Cricetulus griseus I79_012249 (Coiled-coil domain-containing protein 22) [G3HNB2]

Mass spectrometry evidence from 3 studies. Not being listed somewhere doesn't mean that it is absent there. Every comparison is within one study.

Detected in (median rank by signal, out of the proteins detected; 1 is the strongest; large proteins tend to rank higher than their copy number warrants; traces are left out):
* CHO-K1 cells; #1500 of 5000 (2 studies, 1200 to 1900)
* CHO-K1GS cells; #2600 of 4700 (1 study)

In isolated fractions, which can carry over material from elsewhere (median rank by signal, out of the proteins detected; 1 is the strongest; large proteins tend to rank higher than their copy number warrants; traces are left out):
* CHO cells, subcellular fractions pooled; #1300 of 4600 (1 study)